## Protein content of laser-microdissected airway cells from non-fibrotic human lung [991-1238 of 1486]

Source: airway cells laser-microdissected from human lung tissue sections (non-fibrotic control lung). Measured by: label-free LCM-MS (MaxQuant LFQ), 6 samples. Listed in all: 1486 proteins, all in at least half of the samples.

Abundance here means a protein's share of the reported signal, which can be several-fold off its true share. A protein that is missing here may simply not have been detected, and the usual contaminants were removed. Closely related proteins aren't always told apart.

rank,gene,accession,name,amount (ppm)
991,PSMD3,O43242,26S proteasome non-ATPase regulatory subunit 3,92
992,HIBCH,Q6NVY1,"3-hydroxyisobutyryl-CoA hydrolase, mitochondrial",92
993,MYCBP,Q99417,c-Myc-binding protein,91
994,IDH3A,P50213,"Isocitrate dehydrogenase [NAD] subunit alpha, mitochondrial",91
995,CFAP52,Q8N1V2,Cilia- and flagella-associated protein 52,91
996,FARSB,Q9NSD9,Phenylalanine--tRNA ligase beta subunit,91
997,BTF3L4,Q96K17,Transcription factor BTF3 homolog 4,91
998,VWA5A,O00534,von Willebrand factor A domain-containing protein 5A,90
999,TJP2,Q9UDY2,Tight junction protein 2,90
1000,AFDN,P55196,Afadin,90
1001,PSMB3,P49720,Proteasome subunit beta type-3,90
1002,SART3,Q15020,"Spliceosome associated factor 3, U4/U6 recycling protein",90
1003,QDPR,P09417,Dihydropteridine reductase,90
1004,PPP6C,O00743,Serine/threonine-protein phosphatase 6 catalytic subunit,89
1005,SRP72,O76094,Signal recognition particle subunit SRP72,89
1006,NIBAN1,Q9BZQ8,Protein Niban 1,89
1007,A2M,P01023,Alpha-2-macroglobulin,89
1008,KARS1,Q15046,Lysine--tRNA ligase,89
1009,NUP93,Q8N1F7,Nuclear pore complex protein Nup93,89
1010,F11R,Q9Y624,Junctional adhesion molecule A,88
1011,APOH,P02749,Beta-2-glycoprotein 1,88
1012,GSTO1,P78417,Glutathione S-transferase omega-1,88
1013,ABHD11,Q8NFV4,sn-1-specific diacylglycerol lipase ABHD11,88
1014,EIF3D,O15371,Eukaryotic translation initiation factor 3 subunit D,87
1015,KPNB1,Q14974,Importin subunit beta-1,87
1016,PSMC5,P62195,26S proteasome regulatory subunit 8,87
1017,DNAAF5,Q86Y56,Dynein axonemal assembly factor 5,87
1018,SFTPA1/SFTPA2,Q8IWL2,Pulmonary surfactant-associated protein A1,87
1019,RPL29,P47914,Large ribosomal subunit protein eL29,87
1020,SERPINC1,P01008,Antithrombin-III,87
1021,LANCL1,O43813,Glutathione S-transferase LANCL1,86
1022,GPX1,P07203,Glutathione peroxidase 1,86
1023,MFAP4,P55083,Microfibril-associated glycoprotein 4,86
1024,RAB2A/RAB2B,P61019,Ras-related protein Rab-2A,86
1025,SF3A3,Q12874,Splicing factor 3A subunit 3,86
1026,CFAP161,Q6P656,Cilia- and flagella-associated protein 161,86
1027,AP1B1,Q10567,AP-1 complex subunit beta-1,86
1028,MARS1,P56192,"Methionine--tRNA ligase, cytoplasmic",85
1029,OCIAD1,Q9NX40,OCIA domain-containing protein 1,85
1030,DPP7,Q9UHL4,Dipeptidyl peptidase 2,85
1031,CHCHD2/CHCHD2P9,Q9Y6H1,Coiled-coil-helix-coiled-coil-helix domain-containing protein 2,85
1032,COA3,Q9Y2R0,"Cytochrome c oxidase assembly factor 3 homolog, mitochondrial",85
1033,QARS1,P47897,Glutamine--tRNA ligase,84
1034,SNRPD1,P62314,Small nuclear ribonucleoprotein Sm D1,84
1035,LLGL2,Q6P1M3,LLGL scribble cell polarity complex component 2,84
1036,ADD3,Q9UEY8,Gamma-adducin,84
1037,NQO1,P15559,NAD(P)H dehydrogenase [quinone] 1,84
1038,DNPH1,O43598,5-hydroxymethyl-dUMP N-hydrolase,84
1039,RPA1,P27694,Replication protein A 70 kDa DNA-binding subunit,83
1040,CDC5L,Q99459,Cell division cycle 5-like protein,83
1041,API5,Q9BZZ5,Apoptosis inhibitor 5,83
1042,BGN,P21810,Biglycan,83
1043,GNAI3,P08754,Guanine nucleotide-binding protein G(i) subunit alpha-3,83
1044,RDH14,Q9HBH5,Retinol dehydrogenase 14,83
1045,ZRANB2,O95218,Zinc finger Ran-binding domain-containing protein 2,82
1046,CRACDL,Q6NV74,CRACD-like protein,82
1047,ILF2,Q12905,Interleukin enhancer-binding factor 2,82
1048,FTL,P02792,Ferritin light chain,82
1049,SCRN1,Q12765,Secernin-1,82
1050,PSMC1,P62191,26S proteasome regulatory subunit 4,82
1051,SORBS2,O94875,Sorbin and SH3 domain-containing protein 2,82
1052,LEMD2,Q8NC56,LEM domain-containing protein 2,82
1053,MAPRE1,Q15691,Microtubule-associated protein RP/EB family member 1,81
1054,RSPH14,Q9UHP6,Radial spoke head 14 homolog,81
1055,RFX2,P48378,DNA-binding protein RFX2,81
1056,TXNDC17,Q9BRA2,Thioredoxin domain-containing protein 17,80
1057,OGN,P20774,Mimecan,80
1058,CTBP1,Q13363,C-terminal-binding protein 1,80
1059,PTGR1,Q14914,Prostaglandin reductase 1,80
1060,APEH,P13798,Acylamino-acid-releasing enzyme,79
1061,COL18A1,P39060,Collagen alpha-1(XVIII) chain,79
1062,SLC25A6,P12236,ADP/ATP translocase 3,79
1063,ODAD2,Q5T2S8,Outer dynein arm-docking complex subunit 2,79
1064,ENAH,Q8N8S7,Protein enabled homolog,79
1065,DYNC2H1,Q8NCM8,Cytoplasmic dynein 2 heavy chain 1,79
1066,DDX19A/DDX19B,Q9NUU7,ATP-dependent RNA helicase DDX19A,78
1067,CLTB,P09497,Clathrin light chain B,78
1068,CAVIN1,Q6NZI2,Caveolae-associated protein 1,78
1069,ANK3,Q12955,Ankyrin-3,78
1070,TP53BP1,Q12888,TP53-binding protein 1,78
1071,SLTM,Q9NWH9,SAFB-like transcription modulator,77
1072,EIF2S3/EIF2S3B,P41091,Eukaryotic translation initiation factor 2 subunit 3,77
1073,WRNIP1,Q96S55,ATPase WRNIP1,77
1074,AIFM1,O95831,"Apoptosis-inducing factor 1, mitochondrial",77
1075,DDX46,Q7L014,Probable ATP-dependent RNA helicase DDX46,76
1076,SLC25A11,Q02978,Mitochondrial 2-oxoglutarate/malate carrier protein,76
1077,TMSB10,P63313,Thymosin beta-10,76
1078,CHMP2A,O43633,Charged multivesicular body protein 2a,76
1079,C4B/C4A,P0C0L5,Complement C4-B,76
1080,PUF60,Q9UHX1,Poly(U)-binding-splicing factor PUF60,76
1081,MECP2,P51608,Methyl-CpG-binding protein 2,75
1082,IFT172,Q9UG01,Intraflagellar transport protein 172 homolog,75
1083,TAGLN,Q01995,Transgelin,75
1084,PSMD9,O00233,26S proteasome non-ATPase regulatory subunit 9,74
1085,WDR13,Q9H1Z4,WD repeat-containing protein 13,74
1086,XRN2,Q9H0D6,5'-3' exoribonuclease 2,74
1087,OSBP,P22059,Oxysterol-binding protein 1,74
1088,ADH5,P11766,Alcohol dehydrogenase class-3,74
1089,S100A13,Q99584,Protein S100-A13,74
1090,PAK2/PAK3,Q13177,Serine/threonine-protein kinase PAK 2,74
1091,HCFC1,P51610,Host cell factor 1,74
1092,IFT74,Q96LB3,Intraflagellar transport protein 74 homolog,74
1093,GPD2,P43304,"Glycerol-3-phosphate dehydrogenase, mitochondrial",73
1094,SARS1,P49591,"Serine--tRNA ligase, cytoplasmic",73
1095,PDHA1,P08559,"Pyruvate dehydrogenase E1 component subunit alpha, somatic form, mitochondrial",73
1096,PGRMC2,O15173,Membrane-associated progesterone receptor component 2,73
1097,PSIP1,O75475,PC4 and SFRS1-interacting protein,73
1098,DEK,P35659,Protein DEK,73
1099,HAGH,Q16775,"Hydroxyacylglutathione hydrolase, mitochondrial",72
1100,TRIM25,Q14258,E3 ubiquitin/ISG15 ligase TRIM25,72
1101,GCDH,Q92947,"Glutaryl-CoA dehydrogenase, mitochondrial",72
1102,CC2D2A,Q9P2K1,Coiled-coil and C2 domain-containing protein 2A,72
1103,CWC15,Q9P013,Spliceosome-associated protein CWC15 homolog,72
1104,GCLC,P48506,Glutamate--cysteine ligase catalytic subunit,72
1105,ACP1,P24666,Low molecular weight phosphotyrosine protein phosphatase,72
1106,ATP6V1E1,P36543,V-type proton ATPase subunit E 1,71
1107,C6orf132,Q5T0Z8,Uncharacterized protein C6orf132,71
1108,SEC16A,O15027,Protein transport protein Sec16A,71
1109,PRPF8,Q6P2Q9,Pre-mRNA-processing-splicing factor 8,70
1110,RPS17,P08708,Small ribosomal subunit protein eS17,70
1111,SPA17,Q15506,Sperm surface protein Sp17,70
1112,HACD3,Q9P035,Very-long-chain (3R)-3-hydroxyacyl-CoA dehydratase 3,70
1113,DYNLL1,P63167,"Dynein light chain 1, cytoplasmic",70
1114,RAB5A,P20339,Ras-related protein Rab-5A,70
1115,RBM25,P49756,RNA-binding protein 25,70
1116,STMN1,P16949,Stathmin,69
1117,HSDL2,Q6YN16,Hydroxysteroid dehydrogenase-like protein 2,69
1118,CRYM,Q14894,Ketimine reductase mu-crystallin,69
1119,NAGK,Q9UJ70,N-acetyl-D-glucosamine kinase,69
1120,UBE2M,P61081,NEDD8-conjugating enzyme Ubc12,69
1121,LAMB2,P55268,Laminin subunit beta-2,69
1122,TBCB,Q99426,Tubulin-folding cofactor B,69
1123,PSMD2,Q13200,26S proteasome non-ATPase regulatory subunit 2,69
1124,FKBP3,Q00688,Peptidyl-prolyl cis-trans isomerase FKBP3,69
1125,ARPC1B,O15143,Actin-related protein 2/3 complex subunit 1B,68
1126,SEPTIN2,Q15019,Septin-2,68
1127,ALDOC,P09972,Fructose-bisphosphate aldolase C,68
1128,ZYX,Q15942,Zyxin,68
1129,DNAJB1,P25685,DnaJ homolog subfamily B member 1,68
1130,ENO2,P09104,Gamma-enolase,68
1131,ARG1,P05089,Arginase-1,68
1132,DNAH9,Q9NYC9,Dynein axonemal heavy chain 9,67
1133,DDB1,Q16531,DNA damage-binding protein 1,67
1134,GUSB,P08236,Beta-glucuronidase,67
1135,PYCR3,Q53H96,Pyrroline-5-carboxylate reductase 3,67
1136,TM9SF2,Q99805,Transmembrane 9 superfamily member 2,67
1137,PSMB5,P28074,Proteasome subunit beta type-5,67
1138,RAD50,Q92878,DNA repair protein RAD50,66
1139,DLG1,Q12959,Disks large homolog 1,66
1140,TCEA1,P23193,Transcription elongation factor A protein 1,66
1141,NME3,Q13232,Nucleoside diphosphate kinase 3,66
1142,CAND1,Q86VP6,Cullin-associated NEDD8-dissociated protein 1,66
1143,CFAP58,Q5T655,Cilia- and flagella-associated protein 58,66
1144,SDHB,P21912,"Succinate dehydrogenase [ubiquinone] iron-sulfur subunit, mitochondrial",66
1145,RANBP1,P43487,Ran-specific GTPase-activating protein,66
1146,FBXW9,Q5XUX1,F-box/WD repeat-containing protein 9,65
1147,ROCK2,O75116,Rho-associated protein kinase 2,65
1148,PAFAH1B3,Q15102,Platelet-activating factor acetylhydrolase IB subunit alpha1,65
1149,MTHFD1,P11586,"C-1-tetrahydrofolate synthase, cytoplasmic",65
1150,TNPO1/TNPO2,Q92973,Transportin-1,65
1151,HIBADH,P31937,"3-hydroxyisobutyrate dehydrogenase, mitochondrial",65
1152,STT3B,Q8TCJ2,Dolichyl-diphosphooligosaccharide--protein glycosyltransferase subunit STT3B,65
1153,GCN1,Q92616,Stalled ribosome sensor GCN1,65
1154,AGRN,O00468,Agrin,65
1155,CNPY2,Q9Y2B0,Protein canopy homolog 2,65
1156,DCDC2B,A2VCK2,Doublecortin domain-containing protein 2B,65
1157,GLUL,P15104,Glutamine synthetase,64
1158,ENDOD1,O94919,Endonuclease domain-containing 1 protein,64
1159,PRP4K,Q13523,Serine/threonine-protein kinase PRP4 homolog,64
1160,PPP1R7,Q15435,Protein phosphatase 1 regulatory subunit 7,64
1161,DNAJC8,O75937,DnaJ homolog subfamily C member 8,64
1162,IARS2,Q9NSE4,"Isoleucine--tRNA ligase, mitochondrial",64
1163,DGLUCY,Q7Z3D6,"D-glutamate cyclase, mitochondrial",63
1164,WBP11,Q9Y2W2,WW domain-binding protein 11,63
1165,IFT57,Q9NWB7,Intraflagellar transport protein 57 homolog,63
1166,PACSIN2,Q9UNF0,Protein kinase C and casein kinase substrate in neurons protein 2,63
1167,LUC7L2/LUC7L,Q9Y383,Putative RNA-binding protein Luc7-like 2,63
1168,UQCRB,P14927,Cytochrome b-c1 complex subunit 7,63
1169,SH3GLB2,Q9NR46,Endophilin-B2,63
1170,TOM1,O60784,Target of Myb1 membrane trafficking protein,63
1171,ATP2B4,P23634,Plasma membrane calcium-transporting ATPase 4,63
1172,COPE,O14579,Coatomer subunit epsilon,63
1173,GMPR2,Q9P2T1,GMP reductase 2,63
1174,AARS1,P49588,"Alanine--tRNA ligase, cytoplasmic",62
1175,ECI2,O75521,Enoyl-CoA delta isomerase 2,62
1176,UBAP2L,Q14157,Ubiquitin-associated protein 2-like,62
1177,SNRPA1,P09661,U2 small nuclear ribonucleoprotein A',62
1178,CELSR1,Q9NYQ6,Cadherin EGF LAG seven-pass G-type receptor 1,62
1179,CACYBP,Q9HB71,Calcyclin-binding protein,62
1180,PGM2L1,Q6PCE3,"Glucose 1,6-bisphosphate synthase",62
1181,ARRB1,P49407,Beta-arrestin-1,61
1182,LARS1,Q9P2J5,"Leucine--tRNA ligase, cytoplasmic",61
1183,AGL,P35573,Glycogen debranching enzyme,61
1184,MYH11,P35749,Myosin-11,61
1185,ESYT2,A0FGR8,Extended synaptotagmin-2,61
1186,MGP,P08493,Matrix Gla protein,61
1187,ACBD3,Q9H3P7,Golgi resident protein GCP60,61
1188,PAPSS1,O43252,Bifunctional 3'-phosphoadenosine 5'-phosphosulfate synthase 1,61
1189,FYCO1,Q9BQS8,FYVE and coiled-coil domain-containing protein 1,61
1190,UTRN,P46939,Utrophin,60
1191,ABI1,Q8IZP0,Abl interactor 1,60
1192,BUB3,O43684,Mitotic checkpoint protein BUB3,60
1193,RAB3D,O95716,Ras-related protein Rab-3D,60
1194,CORO7,P57737,Coronin-7,60
1195,MTCH2,Q9Y6C9,Mitochondrial carrier homolog 2,60
1196,RAP1B/RAP1A/RAP1BL,P61224,Ras-related protein Rap-1b,60
1197,STAT3,P40763,Signal transducer and activator of transcription 3,59
1198,GFPT1,Q06210,Glutamine--fructose-6-phosphate aminotransferase [isomerizing] 1,59
1199,PTPA,Q15257,Serine/threonine-protein phosphatase 2A activator,59
1200,RAB18,Q9NP72,Ras-related protein Rab-18,59
1201,SH3BGRL,O75368,Adapter SH3BGRL,58
1202,MAGT1,Q9H0U3,Dolichyl-diphosphooligosaccharide--protein glycosyltransferase subunit MAGT1,58
1203,ARCN1,P48444,Coatomer subunit delta,58
1204,AADAC,P22760,Arylacetamide deacetylase,58
1205,IFT140,Q96RY7,Intraflagellar transport protein 140 homolog,58
1206,EIF3B,P55884,Eukaryotic translation initiation factor 3 subunit B,58
1207,FKBP4,Q02790,Peptidyl-prolyl cis-trans isomerase FKBP4,58
1208,DNAAF3,Q8N9W5,Dynein axonemal assembly factor 3,58
1209,IST1,P53990,IST1 homolog,58
1210,TSGA10,Q9BZW7,Testis-specific gene 10 protein,58
1211,PRELP,P51888,Prolargin,58
1212,IQGAP2,Q13576,Ras GTPase-activating-like protein IQGAP2,58
1213,EPM2AIP1,Q7L775,EPM2A-interacting protein 1,57
1214,MPO,P05164,Myeloperoxidase,57
1215,ME2,P23368,"NAD-dependent malic enzyme, mitochondrial",57
1216,PRKACA,P17612,cAMP-dependent protein kinase catalytic subunit alpha,57
1217,CDK9/CDK2/CDK4/…,P50750,Cyclin-dependent kinase 9,57
1218,IGKV2-29/IGKV2D-26/IGKV2D-29,A2NJV5,Immunoglobulin kappa variable 2-29,57
1219,NUCB2,P80303,Nucleobindin-2,56
1220,AP1G1,O43747,AP-1 complex subunit gamma-1,56
1221,TMEM43,Q9BTV4,Transmembrane protein 43,56
1222,NDUFA6,P56556,NADH dehydrogenase [ubiquinone] 1 alpha subcomplex subunit 6,56
1223,EIF3F,O00303,Eukaryotic translation initiation factor 3 subunit F,56
1224,CFAP298,P57076,Cilia- and flagella-associated protein 298,56
1225,RPS27,P42677,Small ribosomal subunit protein eS27,56
1226,TMED7,Q9Y3B3,Transmembrane emp24 domain-containing protein 7,56
1227,DDX6,P26196,Probable ATP-dependent RNA helicase DDX6,56
1228,PSMD1,Q99460,26S proteasome non-ATPase regulatory subunit 1,56
1229,PCM1,Q15154,Pericentriolar material 1 protein,55
1230,AKR1B1,P15121,Aldo-keto reductase family 1 member B1,55
1231,NDUFV2,P19404,"NADH dehydrogenase [ubiquinone] flavoprotein 2, mitochondrial",55
1232,FASN,P49327,Fatty acid synthase,55
1233,CD2AP,Q9Y5K6,CD2-associated protein,55
1234,UGP2,Q16851,UTP--glucose-1-phosphate uridylyltransferase,55
1235,A1BG,P04217,Alpha-1B-glycoprotein,55
1236,CYP4X1,Q8N118,Cytochrome P450 4X1,55
1237,COTL1,Q14019,Coactosin-like protein,55
1238,EEF1B2,P24534,Elongation factor 1-beta,55